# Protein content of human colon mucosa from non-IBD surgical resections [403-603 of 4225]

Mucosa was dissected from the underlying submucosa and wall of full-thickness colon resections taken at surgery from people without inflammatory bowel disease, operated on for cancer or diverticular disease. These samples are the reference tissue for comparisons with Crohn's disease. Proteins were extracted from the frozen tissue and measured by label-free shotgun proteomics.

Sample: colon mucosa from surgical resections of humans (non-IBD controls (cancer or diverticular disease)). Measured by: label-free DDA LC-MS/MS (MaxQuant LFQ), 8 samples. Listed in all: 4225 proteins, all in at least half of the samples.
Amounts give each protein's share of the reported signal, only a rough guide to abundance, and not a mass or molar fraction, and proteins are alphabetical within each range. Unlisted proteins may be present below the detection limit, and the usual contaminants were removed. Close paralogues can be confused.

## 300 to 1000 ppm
symbol	name
ACSL5	Long-chain-fatty-acid--CoA ligase 5
ADH5	Alcohol dehydrogenase class-3
AHCYL2	Adenosylhomocysteinase 3
AHSG	Alpha-2-HS-glycoprotein
AIFM1	Apoptosis-inducing factor 1, mitochondrial
ANP32A	Acidic leucine-rich nuclear phosphoprotein 32 family member A
ARPC1B	Actin-related protein 2/3 complex subunit 1B
ARPC3	Actin-related protein 2/3 complex subunit 3
ATIC	Bifunctional purine biosynthesis protein ATIC
ATP5PB	ATP synthase peripheral stalk subunit b, mitochondrial
B2M	Beta-2-microglobulin
BCAS1	Breast carcinoma-amplified sequence 1
CAND1	Cullin-associated NEDD8-dissociated protein 1
CAPG	Macrophage-capping protein
CAPN2	Calpain-2 catalytic subunit
CBR1	Carbonyl reductase [NADPH] 1
CCT3	T-complex protein 1 subunit gamma
CCT6A	T-complex protein 1 subunit zeta
CCT7	T-complex protein 1 subunit eta
CMPK1	UMP-CMP kinase
COPB2	Coatomer subunit beta'
COX6C	Cytochrome c oxidase subunit 6C
CTNNB1	Catenin beta-1
CTNND1	Catenin delta-1
DARS1	Aspartate--tRNA ligase, cytoplasmic
DCTN2	Dynactin subunit 2
DDX17	Probable ATP-dependent RNA helicase DDX17
DECR1	2,4-dienoyl-CoA reductase [(3E)-enoyl-CoA-producing], mitochondrial
DLST	Dihydrolipoyllysine-residue succinyltransferase component of 2-oxoglutarate dehydrogenase complex, mitochondrial
DPYSL3	Dihydropyrimidinase-related protein 3
EFHD2	EF-hand domain-containing protein D2
EIF3A	Eukaryotic translation initiation factor 3 subunit A
EML4	Echinoderm microtubule-associated protein-like 4
ENSP00000438891	
ENSP00000456124	
EPHX1	Epoxide hydrolase 1
FLNC	Filamin-C
FN1	Fibronectin
FUBP1	Far upstream element-binding protein 1
GATD3	Glutamine amidotransferase-like class 1 domain-containing protein 3, mitochondrial
GSR	Glutathione reductase, mitochondrial
HDGF	Hepatoma-derived growth factor
HK1	Hexokinase-1
HNRNPUL2	Heterogeneous nuclear ribonucleoprotein U-like protein 2
HSD17B4	Peroxisomal multifunctional enzyme type 2
ITGA6	Integrin alpha-6
ITGB4	Integrin beta-4
KIF5B	Kinesin-1 heavy chain
KNG1	Kininogen-1
KPNB1	Importin subunit beta-1
LTA4H	Leukotriene A-4 hydrolase
MANF	Mesencephalic astrocyte-derived neurotrophic factor
MTCH2	Mitochondrial carrier homolog 2
MYL12A/MYL12B	Myosin regulatory light chain 12A
MYO1C	Unconventional myosin-Ic
NDUFS1	NADH-ubiquinone oxidoreductase 75 kDa subunit, mitochondrial
NNT	NAD(P) transhydrogenase, mitochondrial
NSF	Vesicle-fusing ATPase
PAPSS2	Bifunctional 3'-phosphoadenosine 5'-phosphosulfate synthase 2
PARP1	Poly [ADP-ribose] polymerase 1
PCCB	Propionyl-CoA carboxylase beta chain, mitochondrial
PDCD4	Programmed cell death protein 4
PDXDC1	Pyridoxal-dependent decarboxylase domain-containing protein 1
PFKL	ATP-dependent 6-phosphofructokinase, liver type
PGM5	Phosphoglucomutase-like protein 5
PLG	Plasminogen
POSTN	Periostin
PPA1	Inorganic pyrophosphatase
PSAP	Prosaposin
PSMA1	Proteasome subunit alpha type-1
PSMA5	Proteasome subunit alpha type-5
PSMA7	Proteasome subunit alpha type-7
PSMD2	26S proteasome non-ATPase regulatory subunit 2
PTGFRN	Prostaglandin F2 receptor negative regulator
PTMA	Prothymosin alpha
QARS1	Glutamine--tRNA ligase
RAB6A	Ras-related protein Rab-6A
RAC2	Ras-related C3 botulinum toxin substrate 2
RAP1B	Ras-related protein Rap-1b
RNPEP	Aminopeptidase B
RPL11	Large ribosomal subunit protein uL5
RPL13	Large ribosomal subunit protein eL13
RPS7	Small ribosomal subunit protein eS7
S100A4	Protein S100-A4
SAMHD1	Deoxynucleoside triphosphate triphosphohydrolase SAMHD1
SCP2	Sterol carrier protein 2
SERPINB1	Leukocyte elastase inhibitor
SET	Protein SET
SLC25A3	Solute carrier family 25 member 3
UGGT1	UDP-glucose:glycoprotein glucosyltransferase 1
VASP	Vasodilator-stimulated phosphoprotein
VAT1	Synaptic vesicle membrane protein VAT-1 homolog
VDAC2	Non-selective voltage-gated ion channel VDAC2
YWHAB	14-3-3 protein beta/alpha

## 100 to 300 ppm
gene	protein_name
ABHD14B	Putative protein-lysine deacylase ABHD14B
ACO1	Cytoplasmic aconitate hydratase
AKR1B1	Aldo-keto reductase family 1 member B1
AKR1C3	Aldo-keto reductase family 1 member C3
ANPEP	Aminopeptidase N
ANXA7	Annexin A7
AP2A1	AP-2 complex subunit alpha-1
APEX1	DNA repair nuclease/redox regulator APEX1
APMAP	Adipocyte plasma membrane-associated protein
APOBR	Apolipoprotein B receptor
ARCN1	Coatomer subunit delta
ARF3/ARF1	ADP-ribosylation factor 3
ARF4	ADP-ribosylation factor 4
ASL	Argininosuccinate lyase
ATP6V1A	V-type proton ATPase catalytic subunit A
BSG	Basigin
CAPZA1	F-actin-capping protein subunit alpha-1
CAV1	Caveolin-1
CNN1	Calponin-1
CORO1B	Coronin-1B
COX5B	Cytochrome c oxidase subunit 5B, mitochondrial
CTSC	Dipeptidyl peptidase 1
CYB5R3	NADH-cytochrome b5 reductase 3
CYC1	Cytochrome c1, heme protein, mitochondrial
DCTN1	Dynactin subunit 1
DDT/DDTL	D-dopachrome decarboxylase
DDX1	ATP-dependent RNA helicase DDX1
DNM2	Dynamin-2
ECH1	Delta(3,5)-Delta(2,4)-dienoyl-CoA isomerase, mitochondrial
EIF2S3/EIF2S3B	Eukaryotic translation initiation factor 2 subunit 3
ENSP00000384525	
ERAP1	Endoplasmic reticulum aminopeptidase 1
ESD	S-formylglutathione hydrolase
ESYT1	Extended synaptotagmin-1
FKBP1A	Peptidyl-prolyl cis-trans isomerase FKBP1A
FKBP4	Peptidyl-prolyl cis-trans isomerase FKBP4
GLOD4	Glyoxalase domain-containing protein 4
H2AZ2/H2AZ1	Histone H2A.V
HADH	Hydroxyacyl-coenzyme A dehydrogenase, mitochondrial
HIBCH	3-hydroxyisobutyryl-CoA hydrolase, mitochondrial
HNRNPF	Heterogeneous nuclear ribonucleoprotein F
HNRNPH1	Heterogeneous nuclear ribonucleoprotein H
HSD11B2	11-beta-hydroxysteroid dehydrogenase type 2
HSD17B10	3-hydroxyacyl-CoA dehydrogenase type-2
HSPG2	Basement membrane-specific heparan sulfate proteoglycan core protein
IDH3A	Isocitrate dehydrogenase [NAD] subunit alpha, mitochondrial
ITIH2	Inter-alpha-trypsin inhibitor heavy chain H2
LASP1	LIM and SH3 domain protein 1
LGALS3BP	Galectin-3-binding protein
LMAN1	Protein ERGIC-53
LRP1	Prolow-density lipoprotein receptor-related protein 1
LRRC59	Leucine-rich repeat-containing protein 59
MAPRE1	Microtubule-associated protein RP/EB family member 1
MAT2B	Methionine adenosyltransferase 2 subunit beta
MATR3	Matrin-3
MLEC	Malectin
MPST	3-mercaptopyruvate sulfurtransferase
NANS	N-acetylneuraminate-9-phosphate synthase
NDRG1	Protein NDRG1
NPM1	Nucleophosmin
OGN	Mimecan
PCCA	Propionyl-CoA carboxylase alpha chain, mitochondrial
PCK2	Phosphoenolpyruvate carboxykinase [GTP], mitochondrial
PDGFRB	Platelet-derived growth factor receptor beta
PGAM1	Phosphoglycerate mutase 1
PGM2	Phosphopentomutase
PGRMC1	Membrane-associated progesterone receptor component 1
PRDX3	Thioredoxin-dependent peroxide reductase, mitochondrial
PSMB1	Proteasome subunit beta type-1
PTGES3	Prostaglandin E synthase 3
PTPRC	Receptor-type tyrosine-protein phosphatase C
RAB10	Ras-related protein Rab-10
RAB14	Ras-related protein Rab-14
RALY	RNA-binding protein Raly
RARS1	Arginine--tRNA ligase, cytoplasmic
RBMX	RNA-binding motif protein, X chromosome
RPL14	Large ribosomal subunit protein eL14
RPL15	Large ribosomal subunit protein eL15
RPL27	Large ribosomal subunit protein eL27
RPL8	Large ribosomal subunit protein uL2
RPS13	Small ribosomal subunit protein uS15
RPS15A	Small ribosomal subunit protein uS8
RPS21	Small ribosomal subunit protein eS21
RPS5	Small ribosomal subunit protein uS7
SEC31A	Protein transport protein Sec31A
SEC61A1	Protein transport protein Sec61 subunit alpha isoform 1
SEPTIN11	Septin-11
SEPTIN7	Septin-7
SERPINC1	Antithrombin-III
SERPING1	Plasma protease C1 inhibitor
SERPINH1	Serpin H1
SF3B1	Splicing factor 3B subunit 1
SH3BGRL3	SH3 domain-binding glutamic acid-rich-like protein 3
SRSF2	Serine/arginine-rich splicing factor 2
SUB1	Activated RNA polymerase II transcriptional coactivator p15
SULT1A3/SULT1A4	Sulfotransferase 1A3
TNXB	Tenascin-X
TPD52	Tumor protein D52
TPP1	Tripeptidyl-peptidase 1
UQCRFS1	Cytochrome b-c1 complex subunit Rieske, mitochondrial
USO1	General vesicular transport factor p115
USP5	Ubiquitin carboxyl-terminal hydrolase 5
VARS1	Valine--tRNA ligase
WARS1	Tryptophan--tRNA ligase, cytoplasmic
YWHAG	14-3-3 protein gamma
YWHAH	14-3-3 protein eta
ZG16	Zymogen granule membrane protein 16